**Proteome of a fur deletion mutant versus wild-type Escherichia coli K-12 MG1655 under anaerobic growth**

Wild-type Escherichia coli K-12 MG1655 and a fur deletion mutant were grown anaerobically in glucose MOPS minimal medium with sufficient iron, and whole-cell proteins were compared. Fur uses ferrous iron to repress genes for iron uptake, including siderophore synthesis and transport. It also represses the small RNA RyhB, which blocks translation of iron-using proteins that the cell can do without.

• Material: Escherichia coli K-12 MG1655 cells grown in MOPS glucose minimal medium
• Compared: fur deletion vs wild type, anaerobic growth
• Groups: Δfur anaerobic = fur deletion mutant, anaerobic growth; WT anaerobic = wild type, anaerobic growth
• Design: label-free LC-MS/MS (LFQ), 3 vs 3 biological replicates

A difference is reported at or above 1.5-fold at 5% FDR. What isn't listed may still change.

Of 2519 proteins compared, 60 were higher and 126 lower in “Δfur anaerobic” than in “WT anaerobic”.

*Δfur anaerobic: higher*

| gene | accession | protein | factor | same direction in |
| --- | --- | --- | --- | --- |
| entC | P0AEJ2 | Isochorismate synthase EntC | 1500-fold | 3/3 |
| fepA | P05825 | Ferrienterobactin receptor | 1100-fold | 3/3 |
| pqqL | A0A0H2V7F0 | Probable zinc protease pqqL | 600-fold | 3/3 |
| fecA | P13036 | Fe(3+) dicitrate transport protein FecA | 510-fold | 3/3 |
| nrdE | A0A0H2VCA4 | Ribonucleoside-diphosphate reductase | 500-fold | 3/3 |
| fes | P13039 | Iron(III) enterobactin esterase | 420-fold | 3/3 |
| entF | A0A0H2V5R2 | Enterobactin synthase component F | 410-fold | 3/3 |
| fepB | P0AEL7 | Ferric enterobactin-binding periplasmic protein FepB | 370-fold | 3/3 |
| exbD | P0ABV3 | Biopolymer transport protein ExbD | 350-fold | 3/3 |
| yddB | A0A0H2V8M0 | TonB-dependent receptor plug domain-containing protein | 340-fold | 3/3 |
| fepC | P23878 | Ferric enterobactin transport ATP-binding protein FepC | 330-fold | 3/3 |
| yncE | P76116 | Uncharacterized protein YncE | 230-fold | 3/3 |
| entE | A0A0H2V534 | Enterobactin synthase component E | 160-fold | 3/3 |
| entB | A0A0H2V551 | Enterobactin synthase component B | 150-fold | 3/3 |
| fecB | P15028 | Fe(3+) dicitrate-binding periplasmic protein FecB | 140-fold | 3/3 |
| cirA | P17315 | Colicin I receptor | 140-fold | 3/3 |
| feoA | P0AEL4 | Fe(2+) transport protein A | 110-fold | 3/3 |
| fiu | P75780 | Catecholate siderophore receptor Fiu | 110-fold | 3/3 |
| feoB | P33650 | Fe(2+) transporter FeoB | 66-fold | 3/3 |
| tonB | P02929 | Protein TonB | 62-fold | 3/3 |
| entH | P0A8Y9 | Proofreading thioesterase EntH | 55-fold | 3/3 |
| fhuE | P16869 | Hydroxamate siderophore receptor FhuE | 54-fold | 3/3 |
| fhuA | P06971 | Ferrichrome outer membrane transporter/phage receptor | 48-fold | 3/3 |
| fhuC | P07821 | Iron(3+)-hydroxamate import ATP-binding protein FhuC | 44-fold | 3/3 |
| exbB | P0ABU7 | Biopolymer transport protein ExbB | 37-fold | 3/3 |
| efeO | Q8FJ35 | Iron uptake system component EfeO | 27-fold | 3/3 |
| entA | P15047 | 2,3-dihydro-2,3-dihydroxybenzoate dehydrogenase | 26-fold | 3/3 |
| yojI | P33941 | ABC transporter ATP-binding/permease protein YojI | 19-fold | 3/3 |
| nrdF | P37146 | Ribonucleoside-diphosphate reductase 2 subunit beta | 15-fold | 3/3 |
| ybiX | P75779 | PKHD-type hydroxylase YbiX | 11-fold | 3/3 |
| yqjH | Q46871 | NADPH-dependent ferric-chelate reductase | 11-fold | 3/3 |
| fldA | P61950 | Flavodoxin 1 | 8.4-fold | 3/3 |
| gpmA | P62708 | 2,3-bisphosphoglycerate-dependent phosphoglycerate mutase | 8-fold | 3/3 |
| csgD | P52106 | CsgBAC operon transcriptional regulatory protein | 4.7-fold | 3/3 |
| ybgJ | A0A0H2V5A0 | Carboxyltransferase domain-containing protein | 3.7-fold | 3/3 |
| zntA | A0A0H2VBZ2 | P-type Zn(2+) transporter | 3.5-fold | 3/3 |
| torT | P38683 | Periplasmic protein TorT | 3.5-fold | 3/3 |
| sodA | P00448 | Superoxide dismutase [Mn] | 3-fold | 3/3 |
| spy | A0A0H2V7R8 | Periplasmic chaperone Spy | 3-fold | 3/3 |
| bioA | P12995 | Adenosylmethionine-8-amino-7-oxononanoate aminotransferase | 2.7-fold | 3/3 |
| rcnR | P64531 | Transcriptional repressor RcnR | 2.7-fold | 3/3 |
| mdtA | Q8CVX8 | Multidrug resistance protein MdtA | 2.6-fold | 3/3 |
| fimD | P30130 | Outer membrane usher protein FimD | 2.5-fold | 3/3 |
| mdlB | P0AAG6 | Multidrug resistance-like ATP-binding protein MdlB | 2.5-fold | 3/3 |
| can | P61517 | Carbonic anhydrase 2 | 2.3-fold | 3/3 |
| ais | Q8FFM4 | Lipopolysaccharide core heptose(II)-phosphate phosphatase | 2.2-fold | 3/3 |
| yjdN | P16681 | Protein YjdN | 2.2-fold | 3/3 |
| map | P0AE19 | Methionine aminopeptidase | 2.1-fold | 3/3 |
| cpdA | P0AEW4 | 3',5'-cyclic adenosine monophosphate phosphodiesterase CpdA | 2.1-fold | 3/3 |
| fimC | P59590 | Chaperone protein FimC | 2.1-fold | 3/3 |
| sufC | P77499 | Probable ATP-dependent transporter SufC | 2.1-fold | 3/3 |
| modF | P31060 | ABC transporter ATP-binding protein ModF | 2.1-fold | 3/3 |
| sufS | P77444 | Cysteine desulfurase | 1.7-fold | 3/3 |
| folE | P0A6T6 | GTP cyclohydrolase 1 | 1.7-fold | 3/3 |
| lrhA | A0A0H2V9A1 | Probable HTH-type transcriptional regulator LrhA | 1.7-fold | 3/3 |
| ycaR | P0AAZ8 | UPF0434 protein YcaR | 1.7-fold | 3/3 |
| sufD | P77689 | Iron-sulfur cluster assembly protein SufD | 1.7-fold | 3/3 |
| eptB | P37661 | Kdo(2)-lipid A phosphoethanolamine 7''-transferase | 1.7-fold | 3/3 |
| glnD | P27249 | Bifunctional uridylyltransferase/uridylyl-removing enzyme | 1.6-fold | 3/3 |
| gcd | A0A0H2V459 | Glucose dehydrogenase | 1.5-fold | 3/3 |

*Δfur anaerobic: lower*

| symbol | accession | name | factor | same direction in |
| --- | --- | --- | --- | --- |
| nrfA | Q8CVI1 | Cytochrome c-552 | 610-fold | 3/3 |
| ynfF | A0A0H2V7P8 | Probable dimethyl sulfoxide reductase chain ynfF | 170-fold | 3/3 |
| preT | P76440 | NAD-dependent dihydropyrimidine dehydrogenase subunit PreT | 120-fold | 3/3 |
| dmsA | P18775 | Dimethyl sulfoxide reductase DmsA | 70-fold | 3/3 |
| prpC | P31660 | 2-methylcitrate synthase | 58-fold | 3/3 |
| narJ | P0AF26 | Nitrate reductase molybdenum cofactor assembly chaperone NarJ | 41-fold | 3/3 |
| hybO | P69742 | Hydrogenase-2 small chain | 38-fold | 3/3 |
| ynfG | P0AAJ2 | Probable anaerobic dimethyl sulfoxide reductase chain YnfG | 35-fold | 3/3 |
| glxR | P77161 | 2-hydroxy-3-oxopropionate reductase | 32-fold | 3/3 |
| hybA | A0A0H2VCD8 | Hydrogenase-2 operon protein hybA | 30-fold | 3/3 |
| hyaA | P69740 | Hydrogenase-1 small chain | 30-fold | 3/3 |
| prpB | P77541 | 2-methylisocitrate lyase | 28-fold | 3/3 |
| dmsB | P18776 | Anaerobic dimethyl sulfoxide reductase chain B | 23-fold | 3/3 |
| sodB | P0AGD4 | Superoxide dismutase [Fe] | 19-fold | 3/3 |
| dps | P0ABT2 | DNA protection during starvation protein | 15-fold | 3/3 |
| appC | P26459 | Cytochrome bd-II ubiquinol oxidase subunit 1 | 14-fold | 3/3 |
| hyaF | P19932 | Hydrogenase-1 operon protein HyaF | 13-fold | 2/2 |
| cspB | A0A0H2V9S9 | Cold shock-like protein cspB | 11-fold | 3/3 |
| hyaB | P0ACD8 | Hydrogenase-1 large chain | 9.8-fold | 3/3 |
| hypB | P0AAN4 | Hydrogenase maturation factor HypB | 9.8-fold | 3/3 |
| aegA | P37127 | Putative oxidoreductase AegA | 8.5-fold | 3/3 |
| narG | P09152 | Respiratory nitrate reductase 1 alpha chain | 8.3-fold | 3/3 |
| ygiQ | Q8FDK9 | UPF0313 protein YgiQ | 7.7-fold | 3/3 |
| fumA | P0AC34 | Fumarate hydratase class I, aerobic | 7.5-fold | 3/3 |
| dppF | A0A0H2VEJ7 | Dipeptide transport ATP-binding protein dppF | 7.2-fold | 3/3 |
| sdhB | P07014 | Succinate dehydrogenase iron-sulfur subunit | 6.8-fold | 3/3 |
| fumB | A0A0H2VDK4 | Fumarate hydratase class I | 6.6-fold | 3/3 |
| narH | A0A0H2V6X0 | nitrate reductase (quinone) | 6.5-fold | 3/3 |
| dppD | A0A0H2VBW7 | ABC-type dipeptide transporter | 5.7-fold | 3/3 |
| flu | P39180 | Antigen 43 | 5.4-fold | 3/3 |
| galP | P0AEP2 | Galactose-proton symporter | 5.2-fold | 3/3 |
| ydiJ | P77748 | D-2-hydroxyglutarate dehydrogenase | 5.1-fold | 3/3 |
| pgtC | A0A0H2VDQ6 | Regulatory protein | 5-fold | 2/2 |
| sdhA | P0AC42 | Succinate dehydrogenase flavoprotein subunit | 4.7-fold | 3/3 |
| nuoG | P33602 | NADH-quinone oxidoreductase subunit G | 4.7-fold | 3/3 |
| frdA | A0A0H2VDV7 | Fumarate reductase flavoprotein subunit | 4.3-fold | 3/3 |
| hyi | P30147 | Hydroxypyruvate isomerase | 4.2-fold | 3/3 |
| hybC | P0ACE0 | Hydrogenase-2 large chain | 4.2-fold | 3/3 |
| ynfE | A0A0H2V7F7 | Putative dimethyl sulfoxide reductase chain ynfE | 3.9-fold | 3/3 |
| napC | P0ABL6 | Cytochrome c-type protein NapC | 3.9-fold | 2/2 |
| prpD | A0A0H2V4Q7 | 2-methylcitrate dehydratase | 3.8-fold | 3/3 |
| nuoB | P0AFC8 | NADH-quinone oxidoreductase subunit B | 3.8-fold | 3/3 |
| nuoC | P33599 | NADH-quinone oxidoreductase subunit C/D | 3.7-fold | 3/3 |
| hypD | P24192 | Hydrogenase maturation factor HypD | 3.6-fold | 3/3 |
| frdB | P0AC48 | Fumarate reductase iron-sulfur subunit | 3.6-fold | 3/3 |
| yiaG | P0A9V6 | Uncharacterized HTH-type transcriptional regulator YiaG | 3.5-fold | 3/3 |
| nuoI | P0AFD7 | NADH-quinone oxidoreductase subunit I | 3.5-fold | 3/3 |
| cspG | P0A979 | Cold shock-like protein CspG | 3.5-fold | 3/3 |
| pflA | P0A9N5 | Pyruvate formate-lyase 1-activating enzyme | 3.4-fold | 3/3 |
| nuoA | P0AFC4 | NADH-quinone oxidoreductase subunit A | 3.4-fold | 3/3 |
| nuoF | A0A0H2V918 | NADH-quinone oxidoreductase subunit F | 3.3-fold | 3/3 |
| ompC | P06996 | Outer membrane porin C | 3.3-fold | 3/3 |
| ftnA | P0A999 | Bacterial non-heme ferritin | 3.2-fold | 3/3 |
| menI | P77781 | 1,4-dihydroxy-2-naphthoyl-CoA hydrolase | 3.2-fold | 3/3 |
| nuoE | P0AFD2 | NADH-quinone oxidoreductase subunit E | 3.1-fold | 3/3 |
| yjiM | P39384 | Putative dehydratase subunit YjiM | 3.1-fold | 3/3 |
| acnB | P36683 | Aconitate hydratase B | 3-fold | 3/3 |
| hybE | P0AAN2 | Hydrogenase-2 operon protein HybE | 3-fold | 3/3 |
| nirD | P0A9I8 | Nitrite reductase (NADH) small subunit | 3-fold | 3/3 |
| c3655 | A0A0H2VAW5 | Antigen 43 | 2.9-fold | 3/3 |
| cspA | P0A9Y0 | Cold shock protein CspA | 2.8-fold | 3/3 |
| gltB | P09831 | Glutamate synthase [NADPH] large chain | 2.7-fold | 3/3 |
| iscX | P0C0L9 | Protein IscX | 2.7-fold | 3/3 |
| iscS | P0A6B8 | Cysteine desulfurase IscS | 2.7-fold | 3/3 |
| panD | P0A791 | Aspartate 1-decarboxylase | 2.7-fold | 3/3 |
| miaB | P0AEI2 | tRNA-2-methylthio-N(6)-dimethylallyladenosine synthase | 2.6-fold | 3/3 |
| cysI | P17846 | Sulfite reductase [NADPH] hemoprotein beta-component | 2.6-fold | 3/3 |
| hscA | Q8FF44 | Chaperone protein HscA | 2.5-fold | 3/3 |
| hemN | P32131 | Oxygen-independent coproporphyrinogen III oxidase | 2.5-fold | 3/3 |
| mrp | P0AF09 | Iron-sulfur cluster carrier protein | 2.5-fold | 3/3 |
| ydbK | A0A0H2V771 | Pyruvate-flavodoxin oxidoreductase | 2.5-fold | 3/3 |
| yjiL | P39383 | Uncharacterized protein YjiL | 2.5-fold | 3/3 |
| katE | P21179 | Catalase HPII | 2.4-fold | 3/3 |
| napA | Q8CVW4 | Periplasmic nitrate reductase | 2.4-fold | 3/3 |
| nanY | P39353 | 2,7-anhydro-N-acetylneuraminate hydratase | 2.3-fold | 3/3 |
| bioB | Q8FJQ3 | Biotin synthase | 2.3-fold | 3/3 |
| gltD | P09832 | Glutamate synthase [NADPH] small chain | 2.3-fold | 3/3 |
| metH | A0A0H2VCW7 | Methionine synthase | 2.3-fold | 3/3 |
| erpA | P0ACC4 | Iron-sulfur cluster insertion protein ErpA | 2.3-fold | 3/3 |
| appA | P07102 | Phytase AppA | 2.2-fold | 3/3 |
| oppC | A0A0H2V993 | Oligopeptide transport system permease protein OppC | 2.2-fold | 3/3 |
| pepB | P37095 | Peptidase B | 2.2-fold | 3/3 |
| oppF | A0A0H2V854 | Oligopeptide transport ATP-binding protein oppF | 2.2-fold | 3/3 |
| nagZ | P75949 | Beta-hexosaminidase | 2.2-fold | 3/3 |
| ydfK | A0A0H2VC47 | Qin prophage DNA-binding transcriptional regulator | 2.2-fold | 3/3 |
| cysE | P0A9D5 | Serine acetyltransferase | 2.1-fold | 3/3 |
| yacK | A0A0H2V447 | Multicopper oxidase CueO | 2.1-fold | 3/3 |
| yjjU | P39407 | Uncharacterized protein YjjU | 2.1-fold | 3/3 |
| lipA | P60717 | Lipoyl synthase | 2.1-fold | 3/3 |
| iscU | P0ACD5 | Iron-sulfur cluster assembly scaffold protein IscU | 2.1-fold | 3/3 |
| malE | A0A0H2VCY6 | Maltodextrin-binding protein | 2.1-fold | 3/3 |
| hmp | Q8FF30 | Flavohemoprotein | 2.1-fold | 3/3 |
| nirB | A0A0H2VBR9 | Nitrite reductase [NAD(P)H] large subunit | 2.1-fold | 3/3 |
| msrB | P0A747 | Peptide methionine sulfoxide reductase MsrB | 2.1-fold | 3/3 |
| cysJ | P38038 | Sulfite reductase [NADPH] flavoprotein alpha-component | 2.1-fold | 3/3 |
| grxD | P0AC70 | Glutaredoxin 4 | 2.1-fold | 3/3 |
| ydeN | P77318 | Uncharacterized sulfatase YdeN | 2.1-fold | 3/3 |
| oppD | A0A0H2V700 | Oligopeptide transport ATP-binding protein oppD | 2-fold | 3/3 |
| ppc | Q8FB98 | Phosphoenolpyruvate carboxylase | 2-fold | 3/3 |
| deaD | P0A9P7 | ATP-dependent RNA helicase DeaD | 2-fold | 3/3 |
| oppB | P0AFH3 | Oligopeptide transport system permease protein OppB | 2-fold | 3/3 |
| rlmG | P42596 | Ribosomal RNA large subunit methyltransferase G | 1.9-fold | 3/3 |
| ilvB | P08142 | Acetolactate synthase isozyme 1 large subunit | 1.9-fold | 3/3 |
| alsB | P39265 | D-allose-binding periplasmic protein | 1.9-fold | 3/3 |
| dxs | P77488 | 1-deoxy-D-xylulose-5-phosphate synthase | 1.9-fold | 3/3 |
| hypE | P24193 | Carbamoyl dehydratase HypE | 1.9-fold | 3/3 |
| appY | P05052 | HTH-type transcriptional regulator AppY | 1.8-fold | 3/3 |
| mglB | P0AEE6 | D-galactose/methyl-galactoside binding periplasmic protein MglB | 1.8-fold | 3/3 |
| dhaL | P76014 | PEP-dependent dihydroxyacetone kinase, ADP-binding subunit DhaL | 1.7-fold | 3/3 |
| rfbB | P37759 | dTDP-glucose 4,6-dehydratase 1 | 1.7-fold | 3/3 |
| iroC | A0A0H2V707 | ATP binding cassette (ABC) transporter homolog | 1.7-fold | 3/3 |
| aroF | P00888 | Phospho-2-dehydro-3-deoxyheptonate aldolase, Tyr-sensitive | 1.7-fold | 3/3 |
| rluB | P37765 | Ribosomal large subunit pseudouridine synthase B | 1.7-fold | 3/3 |
| hexR | P46118 | HTH-type transcriptional regulator HexR | 1.7-fold | 3/3 |
| proC | P0A9L8 | Pyrroline-5-carboxylate reductase | 1.6-fold | 3/3 |
| ilvN | P0ADF9 | Acetolactate synthase isozyme 1 small subunit | 1.6-fold | 3/3 |
| tyrA | A0A0H2V9K7 | T-protein | 1.6-fold | 3/3 |
| mdtF | P37637 | Multidrug resistance protein MdtF | 1.6-fold | 3/3 |
| gcvH | P0A6T9 | Glycine cleavage system H protein | 1.6-fold | 3/3 |
| rfbC | P37745 | dTDP-4-dehydrorhamnose 3,5-epimerase | 1.6-fold | 3/3 |
| gatD | P0A9S3 | Galactitol 1-phosphate 5-dehydrogenase | 1.6-fold | 3/3 |
| sbp | A0A0H2VEH4 | Sulfate-binding protein | 1.5-fold | 3/3 |
| mdtE | P37636 | Multidrug resistance protein MdtE | 1.5-fold | 3/3 |
| ansB | P00805 | L-asparaginase 2 | 1.5-fold | 3/3 |
| sseB | P0AFZ1 | Protein SseB | 1.5-fold | 3/3 |
| acnA | P25516 | Aconitate hydratase A | 1.5-fold | 3/3 |

Proteins that rise include the Fur regulon: enterobactin synthesis (Ent, Fes), ferric enterobactin, citrate and hydroxamate uptake (Fep, Fec, Fhu, Cir, Fiu), the TonB–ExbB–ExbD energiser and the Feo ferrous iron transporter. Those that fall are mostly iron-containing enzymes: nitrite reductase NrfA, DMSO reductases, hydrogenases 1 and 2, nitrate reductase, SodB, fumarases and succinate dehydrogenase. This is the expected iron-sparing response driven by RyhB.